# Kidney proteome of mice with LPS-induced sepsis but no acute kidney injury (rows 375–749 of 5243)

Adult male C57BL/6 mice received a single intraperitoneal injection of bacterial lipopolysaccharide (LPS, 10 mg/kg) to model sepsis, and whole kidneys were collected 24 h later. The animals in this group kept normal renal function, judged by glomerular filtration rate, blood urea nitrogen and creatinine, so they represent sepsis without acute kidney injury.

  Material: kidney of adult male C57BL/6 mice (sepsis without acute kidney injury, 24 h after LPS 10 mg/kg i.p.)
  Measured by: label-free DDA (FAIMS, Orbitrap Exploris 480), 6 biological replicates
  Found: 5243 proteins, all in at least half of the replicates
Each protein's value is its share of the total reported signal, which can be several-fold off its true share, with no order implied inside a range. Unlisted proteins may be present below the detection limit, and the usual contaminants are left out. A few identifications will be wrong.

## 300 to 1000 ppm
  Acaa1b 3-ketoacyl-CoA thiolase B, peroxisomal
  Acad9 Complex I assembly factor ACAD9, mitochondrial
  Acadsb Short/branched chain specific acyl-CoA dehydrogenase, mitochondrial
  Acat2 Acetyl-CoA acetyltransferase, cytosolic
  Acly ATP-citrate synthase
  Acot1 Acyl-coenzyme A thioesterase 1
  Acot12 Acetyl-coenzyme A thioesterase
  Acot13 Acyl-coenzyme A thioesterase 13
  Acot9 Acyl-coenzyme A thioesterase 9, mitochondrial
  Acox3 Peroxisomal acyl-coenzyme A oxidase 3
  Acsm1 Acyl-coenzyme A synthetase ACSM1, mitochondrial
  Actn1 Alpha-actinin-1
  Actr3 Actin-related protein 3
  Acy1 Aminoacylase-1
  Add3 Gamma-adducin
  Adh5 Alcohol dehydrogenase class-3
  Afg3l2 Mitochondrial inner membrane m-AAA protease component AFG3L2
  Agxt2 Alanine--glyoxylate aminotransferase 2, mitochondrial
  Ahcyl2 Putative adenosylhomocysteinase 3
  Akr1b1 Aldo-keto reductase family 1 member B1
  Aldh5a1 Succinate-semialdehyde dehydrogenase, mitochondrial
  Ank3 Ankyrin-3
  Ap2m1 AP-2 complex subunit mu
  Apeh Acylamino-acid-releasing enzyme
  Arcn1 Coatomer subunit delta
  Arf5 ADP-ribosylation factor 5
  Arhgdia Rho GDP-dissociation inhibitor 1
  Arpc2 Actin-related protein 2/3 complex subunit 2
  Atad3a ATPase family AAA domain-containing protein 3A
  Atp2b2 Plasma membrane calcium-transporting ATPase 2
  Atp5f1e ATP synthase F(1) complex subunit epsilon, mitochondrial
  Atp6v0d1 V-type proton ATPase subunit d 1
  Atp6v1c1 V-type proton ATPase subunit C 1
  Auh Methylglutaconyl-CoA hydratase, mitochondrial
  Cap1 Adenylyl cyclase-associated protein 1
  Capza2 F-actin-capping protein subunit alpha-2
  Cct2 T-complex protein 1 subunit beta
  Cct3 T-complex protein 1 subunit gamma
  Cct5 T-complex protein 1 subunit epsilon
  Cct6a T-complex protein 1 subunit zeta
  Cct8 T-complex protein 1 subunit theta
  Cda Cytidine deaminase
  Cdc42 Cell division control protein 42 homolog
  Ckmt1 Creatine kinase U-type, mitochondrial
  Clic1 Chloride intracellular channel protein 1
  Cmbl Carboxymethylenebutenolidase homolog
  Col18a1 Collagen alpha-1(XVIII) chain
  Copa Coatomer subunit alpha
  Cotl1 Coactosin-like protein
  Cox7c Cytochrome c oxidase subunit 7C, mitochondrial
  Cth Cystathionine gamma-lyase
  Ctnna1 Catenin alpha-1
  Ctsd Cathepsin D
  Cyb5r3 NADH-cytochrome b5 reductase 3
  Cyp2j5 Cytochrome P450 2J5
  Dab2 Disabled homolog 2
  Dao D-amino-acid oxidase
  Ddah1 N(G),N(G)-dimethylarginine dimethylaminohydrolase 1
  Ddb1 DNA damage-binding protein 1
  Ddx3x ATP-dependent RNA helicase DDX3X
  Ddx5 Probable ATP-dependent RNA helicase DDX5
  Dhx15 ATP-dependent RNA helicase DHX15
  Dmgdh Dimethylglycine dehydrogenase, mitochondrial
  Dnajc5 DnaJ homolog subfamily C member 5
  Dpp4 Dipeptidyl peptidase 4
  Dstn Destrin
  Echdc2 Enoyl-CoA hydratase domain-containing protein 2, mitochondrial
  Eea1 Early endosome antigen 1
  Eef1d Elongation factor 1-delta
  Ehd1 EH domain-containing protein 1
  Eif2s2 Eukaryotic translation initiation factor 2 subunit 2
  Eif3a Eukaryotic translation initiation factor 3 subunit A
  Eif5a Eukaryotic translation initiation factor 5A-1
  Epb41l3 Band 4.1-like protein 3
  Ethe1 Persulfide dioxygenase ETHE1, mitochondrial
  Fabp3 Fatty acid-binding protein, heart
  Fga Fibrinogen alpha chain
  Fgg Fibrinogen gamma chain
  Fmo1 Flavin-containing monooxygenase 1
  Fn1 Fibronectin
  Fxyd2 Sodium/potassium-transporting ATPase subunit gamma
  Ganab Neutral alpha-glucosidase AB
  Gclc Glutamate--cysteine ligase catalytic subunit
  Glod4 Glyoxalase domain-containing protein 4
  Glul Glutamine synthetase
  Gm2a Ganglioside GM2 activator
  Gnai2 Guanine nucleotide-binding protein G(i) subunit alpha-2
  Gpx4 Phospholipid hydroperoxide glutathione peroxidase GPX4
  Gsn Gelsolin
  Gsr Glutathione reductase, mitochondrial
  Gsta2 Glutathione S-transferase A2
  Gsta3 Glutathione S-transferase A3
  Gstk1 Glutathione S-transferase kappa 1
  Gstp1 Glutathione S-transferase P 1
  Gstt2 Glutathione S-transferase theta-2
  Gstz1 Maleylacetoacetate isomerase
  Haao 3-hydroxyanthranilate 3,4-dioxygenase
  Hagh Hydroxyacylglutathione hydrolase, mitochondrial
  Hdlbp Vigilin
  Hibch 3-hydroxyisobutyryl-CoA hydrolase, mitochondrial
  Hint2 Adenosine 5'-monophosphoramidase HINT2
  Hnrnpa1 Heterogeneous nuclear ribonucleoprotein A1
  Hsd17b10 3-hydroxyacyl-CoA dehydrogenase type-2
  Hsd3b4 NADPH-dependent 3-keto-steroid reductase Hsd3b4
  Hspa4 Heat shock 70 kDa protein 4
  Hspbp1 Hsp70-binding protein 1
  Hykk Hydroxylysine kinase
  Iqgap1 Ras GTPase-activating-like protein IQGAP1
  Itgb1 Integrin beta-1
  Kmt2d Histone-lysine N-methyltransferase 2D
  Lactb Serine beta-lactamase-like protein LACTB, mitochondrial
  Lamb2 Laminin subunit beta-2
  Lasp1 LIM and SH3 domain protein 1
  Letm1 Mitochondrial proton/calcium exchanger protein
  Lgmn Legumain
  Lmnb1 Lamin-B1
  Lonp1 Lon protease homolog, mitochondrial
  Lrpap1 Alpha-2-macroglobulin receptor-associated protein
  Lypla1 Acyl-protein thioesterase 1
  Macf1 Microtubule-actin cross-linking factor 1, isoforms 1/2/3/4
  Maoa Amine oxidase [flavin-containing] A
  Mif Macrophage migration inhibitory factor
  Miox Inositol oxygenase
  Mmut Methylmalonyl-CoA mutase, mitochondrial
  Mpc1 Mitochondrial pyruvate carrier 1
  Mpp1 55 kDa erythrocyte membrane protein
  Msra Mitochondrial peptide methionine sulfoxide reductase
  Mtch2 Mitochondrial carrier homolog 2
  Mug1 Murinoglobulin-1
  Mvp Major vault protein
  Myh11 Myosin-11
  Myl12b Myosin regulatory light chain 12B
  Myo1c Unconventional myosin-Ic
  Myo7b Unconventional myosin-VIIb
  Nampt Nicotinamide phosphoribosyltransferase
  Ncl Nucleolin
  Ndufa2 NADH dehydrogenase [ubiquinone] 1 alpha subcomplex subunit 2
  Ndufa3 NADH dehydrogenase [ubiquinone] 1 alpha subcomplex subunit 3
  Ndufa6 NADH dehydrogenase [ubiquinone] 1 alpha subcomplex subunit 6
  Ndufb10 NADH dehydrogenase [ubiquinone] 1 beta subcomplex subunit 10
  Ndufb4 NADH dehydrogenase [ubiquinone] 1 beta subcomplex subunit 4
  Ndufb5 NADH dehydrogenase [ubiquinone] 1 beta subcomplex subunit 5, mitochondrial
  Ndufb9 NADH dehydrogenase [ubiquinone] 1 beta subcomplex subunit 9
  Ndufs5 NADH dehydrogenase [ubiquinone] iron-sulfur protein 5
  Ndufs8 NADH dehydrogenase [ubiquinone] iron-sulfur protein 8, mitochondrial
  Nid2 Nidogen-2
  Nipsnap1 Protein NipSnap homolog 1
  Nit1 Deaminated glutathione amidase
  Nit2 Omega-amidase NIT2
  Nme2 Nucleoside diphosphate kinase B
  Nsf Vesicle-fusing ATPase
  Numa1 Nuclear mitotic apparatus protein 1
  Oat Ornithine aminotransferase, mitochondrial
  Opa1 Dynamin-like GTPase OPA1, mitochondrial
  Oplah 5-oxoprolinase
  Pacsin2 Protein kinase C and casein kinase substrate in neurons protein 2
  Paics Bifunctional phosphoribosylaminoimidazole carboxylase/phosphoribosylaminoimidazole succinocarboxamide synthetase
  Park7 Parkinson disease protein 7 homolog
  Parva Alpha-parvin
  Pcbp1 Poly(rC)-binding protein 1
  Pdcd6ip Programmed cell death 6-interacting protein
  Pdzk1ip1 PDZK1-interacting protein 1
  Pfn1 Profilin-1
  Pgd 6-phosphogluconate dehydrogenase, decarboxylating
  Pitrm1 Presequence protease, mitochondrial
  Pnp Purine nucleoside phosphorylase
  Ppig Peptidyl-prolyl cis-trans isomerase G
  Ppp2r1a Serine/threonine-protein phosphatase 2A 65 kDa regulatory subunit A alpha isoform
  Prodh Proline dehydrogenase 1, mitochondrial
  Rab10 Ras-related protein Rab-10
  Rab1a Ras-related protein Rab-1A
  Rab5c Ras-related protein Rab-5C
  Rabep2 Rab GTPase-binding effector protein 2
  Rap1a Ras-related protein Rap-1A
  Rhoa Transforming protein RhoA
  Rhot2 Mitochondrial Rho GTPase 2
  Rps15a Small ribosomal subunit protein uS8
  Rps18 Small ribosomal subunit protein uS13
  Rps19 Small ribosomal subunit protein eS19
  Rpsa Small ribosomal subunit protein uS2
  Rras Ras-related protein R-Ras
  Rrbp1 Ribosome-binding protein 1
  S100g Protein S100-G
  Samm50 Sorting and assembly machinery component 50 homolog
  Serpina3k Serine protease inhibitor A3K
  Sfpq Splicing factor, proline- and glutamine-rich
  Slc25a12 Electrogenic aspartate/glutamate antiporter SLC25A12, mitochondrial
  Smc1a Structural maintenance of chromosomes protein 1A
  Smim20 Small integral membrane protein 20
  Snd1 Staphylococcal nuclease domain-containing protein 1
  Snrnp200 U5 small nuclear ribonucleoprotein 200 kDa helicase
  Spr Sepiapterin reductase
  Stip1 Stress-induced-phosphoprotein 1
  Suox Sulfite oxidase, mitochondrial
  Susd2 Sushi domain-containing protein 2
  Tcp1 T-complex protein 1 subunit alpha
  Thnsl2 Threonine synthase-like 2
  Tst Thiosulfate sulfurtransferase
  Tuba4a Tubulin alpha-4A chain
  Uba1 Ubiquitin-like modifier-activating enzyme 1
  Ugt3a1 UDP-glucuronosyltransferase 3A1
  Umod Uromodulin
  Uqcr10 Cytochrome b-c1 complex subunit 9
  Uqcrq Cytochrome b-c1 complex subunit 8
  Vdac3 Non-selective voltage-gated ion channel VDAC3
  Vill Villin-like protein
  Vwa5a von Willebrand factor A domain-containing protein 5A
  Ywhaq 14-3-3 protein theta

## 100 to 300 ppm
  Aacs Acetoacetyl-CoA synthetase
  Abcb6 ATP-binding cassette sub-family B member 6
  Ace Angiotensin-converting enzyme
  Acp6 Lysophosphatidic acid phosphatase type 6
  Adhfe1 Hydroxyacid-oxoacid transhydrogenase, mitochondrial
  Adk Adenosine kinase
  Aldh3a2 Aldehyde dehydrogenase family 3 member A2
  Alpl Alkaline phosphatase, tissue-nonspecific isozyme
  Anp32a Acidic leucine-rich nuclear phosphoprotein 32 family member A
  Anxa11 Annexin A11
  Anxa4 Annexin A4
  Anxa7 Annexin A7
  Ap3b1 AP-3 complex subunit beta-1
  Apoh Beta-2-glycoprotein 1
  Apoo MICOS complex subunit Mic26
  Arhgef16 Rho guanine nucleotide exchange factor 16
  Aspdh Aspartate dehydrogenase domain-containing protein
  Atp11a Phospholipid-transporting ATPase IH
  Atp5mk ATP synthase F(0) complex subunit k, mitochondrial
  Atp6v1b1 V-type proton ATPase subunit B, kidney isoform
  Atp6v1d V-type proton ATPase subunit D
  Bsg Basigin
  C1qbp Complement component 1 Q subcomponent-binding protein, mitochondrial
  Cand1 Cullin-associated NEDD8-dissociated protein 1
  Caprin1 Caprin-1
  Ccar2 Cell cycle and apoptosis regulator protein 2
  Cct4 T-complex protein 1 subunit delta
  Cct7 T-complex protein 1 subunit eta
  Cdc37 Hsp90 co-chaperone Cdc37
  Clic4 Chloride intracellular channel protein 4
  Clta Clathrin light chain A
  Cmpk1 UMP-CMP kinase
  Coasy Bifunctional coenzyme A synthase
  Cobll1 Cordon-bleu protein-like 1
  Col14a1 Collagen alpha-1(XIV) chain
  Copb2 Coatomer subunit beta'
  Copg2 Coatomer subunit gamma-2
  Cox7b Cytochrome c oxidase subunit 7B, mitochondrial
  Cr1l Complement component receptor 1-like protein
  Csrp2 Cysteine and glycine-rich protein 2
  Ctnnb1 Catenin beta-1
  Ctnnd1 Catenin delta-1
  Dars1 Aspartate--tRNA ligase, cytoplasmic
  Dcps m7GpppX diphosphatase
  Dctn1 Dynactin subunit 1
  Dcxr L-xylulose reductase
  Ddx1 ATP-dependent RNA helicase DDX1
  Ddx39b Spliceosome RNA helicase Ddx39b
  Dhx9 ATP-dependent RNA helicase A
  Dpysl2 Dihydropyrimidinase-related protein 2
  Eci3 Enoyl-CoA delta isomerase 3, peroxisomal
  Ehd3 EH domain-containing protein 3
  Entpd5 Ectonucleoside triphosphate diphosphohydrolase 5
  Eprs1 Bifunctional glutamate/proline--tRNA ligase
  Fahd2a Oxaloacetate tautomerase Fahd2a, mitochondrial
  Fasn Fatty acid synthase
  Fbxo6 F-box only protein 6
  Fkbp4 Peptidyl-prolyl cis-trans isomerase FKBP4
  Fmo2 Dimethylaniline monooxygenase [N-oxide-forming] 2
  Folh1 Glutamate carboxypeptidase 2
  Gbp3 Guanylate-binding protein 3
  Gcnt1 Beta-1,3-galactosyl-O-glycosyl-glycoprotein beta-1,6-N-acetylglucosaminyltransferase
  Glo1 Lactoylglutathione lyase
  Gnpda1 Glucosamine-6-phosphate deaminase 1
  Gpd2 Glycerol-3-phosphate dehydrogenase, mitochondrial
  Grpel1 GrpE protein homolog 1, mitochondrial
  Gstm2 Glutathione S-transferase Mu 2
  Gstm5 Glutathione S-transferase Mu 5
  Hao2 2-Hydroxyacid oxidase 2
  Hbb-b2 Hemoglobin subunit beta-2
  Hmgcl Hydroxymethylglutaryl-CoA lyase, mitochondrial
  Hnrnph2 Heterogeneous nuclear ribonucleoprotein H2
  Hnrnpl Heterogeneous nuclear ribonucleoprotein L
  Hspa1b Heat shock 70 kDa protein 1B
  Hsph1 Heat shock protein 105 kDa
  Hyou1 Hypoxia up-regulated protein 1
  Igf1r Insulin-like growth factor 1 receptor
  Irgm1 Immunity-related GTPase family M protein 1
  Isoc2a Isochorismatase domain-containing protein 2A
  Kif5b Kinesin-1 heavy chain
  Kng1 Kininogen-1
  Krt18 Keratin, type I cytoskeletal 18
  Kyat3 Kynurenine--oxoglutarate transaminase 3
  Lpl Lipoprotein lipase
  Lrba Lipopolysaccharide-responsive and beige-like anchor protein
  Lta4h Leukotriene A-4 hydrolase
  Lyz2 Lysozyme C-2
  Matr3 Matrin-3
  Mettl26 Methyltransferase-like 26
  Mme Neprilysin
  Mtatp8 ATP synthase F(0) complex subunit 8
  Mtx2 Metaxin-2
  Mup17 Major urinary protein 17
  Mylk Myosin light chain kinase, smooth muscle
  Ndufa11 NADH dehydrogenase [ubiquinone] 1 alpha subcomplex subunit 11
  Ndufa5 NADH dehydrogenase [ubiquinone] 1 alpha subcomplex subunit 5
  Ndufb11 NADH dehydrogenase [ubiquinone] 1 beta subcomplex subunit 11, mitochondrial
  Ndufb7 NADH dehydrogenase [ubiquinone] 1 beta subcomplex subunit 7
  Ndufb8 NADH dehydrogenase [ubiquinone] 1 beta subcomplex subunit 8, mitochondrial
  Ndufs4 NADH dehydrogenase [ubiquinone] iron-sulfur protein 4, mitochondrial
  Ndufs7 NADH dehydrogenase [ubiquinone] iron-sulfur protein 7, mitochondrial
  Nfs1 Cysteine desulfurase
  Nid1 Nidogen-1
  Nipsnap2 Protein NipSnap homolog 2
  Npm1 Nucleophosmin
  Pa2g4 Proliferation-associated protein 2G4
  Pcbd1 Pterin-4-alpha-carbinolamine dehydratase
  Pepd Xaa-Pro dipeptidase
  Pgam2 Phosphoglycerate mutase 2
  Plaa Phospholipase A-2-activating protein
  Pls3 Plastin-3
  Ppif Peptidyl-prolyl cis-trans isomerase F, mitochondrial
  Ppp1cc Serine/threonine-protein phosphatase PP1-gamma catalytic subunit
  Prep Prolyl endopeptidase
  Prkar2a cAMP-dependent protein kinase type II-alpha regulatory subunit
  Prkcsh Glucosidase 2 subunit beta
  Psma1 Proteasome subunit alpha type-1
  Psmc4 26S proteasome regulatory subunit 6B
  Psmd2 26S proteasome non-ATPase regulatory subunit 2
  Psmd4 26S proteasome non-ATPase regulatory subunit 4
  Qdpr Dihydropteridine reductase
  Ran GTP-binding nuclear protein Ran
  Rars1 Arginine--tRNA ligase, cytoplasmic
  Rnh1 Ribonuclease inhibitor
  Rock2 Rho-associated protein kinase 2
  Rpl12 Large ribosomal subunit protein uL11
  Rpl35a Large ribosomal subunit protein eL33
  Rplp0 Large ribosomal subunit protein uL10
  Rpn2 Dolichyl-diphosphooligosaccharide--protein glycosyltransferase subunit 2
  Rps7 Small ribosomal subunit protein eS7
  Rtcb RNA-splicing ligase RtcB homolog
  Rtn3 Reticulon-3
  Scin Scinderin
  Septin7 Septin-7
  Sf3b1 Splicing factor 3B subunit 1
  Slc22a12 Solute carrier family 22 member 12
  Slc25a1 Tricarboxylate transport protein, mitochondrial
  Slc25a15 Mitochondrial ornithine transporter 1
  Slc25a20 Mitochondrial carnitine/acylcarnitine carrier protein
  Slc3a2 Amino acid transporter heavy chain SLC3A2
  Slc4a1 Band 3 anion transport protein
  Slc5a2 Sodium/glucose cotransporter 2
  Srsf3 Serine/arginine-rich splicing factor 3
  Srsf6 Serine/arginine-rich splicing factor 6
  St13 Hsc70-interacting protein
  Stx16 Syntaxin-16
  Sugt1 Protein SGT1 homolog
  Tgtp2 T-cell-specific guanine nucleotide triphosphate-binding protein 2
  Tmbim6 Bax inhibitor 1
  Tmt1b Thiol S-methyltransferase TMT1B
  Tpm3 Tropomyosin alpha-3 chain
  Tpm4 Tropomyosin alpha-4 chain
  Tpmt Thiopurine S-methyltransferase
  Tpp1 Tripeptidyl-peptidase 1
  Ttr Transthyretin
  Tuba1a Tubulin alpha-1A chain
  Tubb2a Tubulin beta-2A chain
  Tubb3 Tubulin beta-3 chain
  U2af2 Splicing factor U2AF 65 kDa subunit
  Uap1l1 UDP-N-acetylhexosamine pyrophosphorylase-like protein 1
  Ugp2 UTP--glucose-1-phosphate uridylyltransferase
  Upf1 Regulator of nonsense transcripts 1
  Usp14 Ubiquitin carboxyl-terminal hydrolase 14
  Vps35 Vacuolar protein sorting-associated protein 35
  Xpnpep1 Xaa-Pro aminopeptidase 1
  Ywhab 14-3-3 protein beta/alpha
  Ywhah 14-3-3 protein eta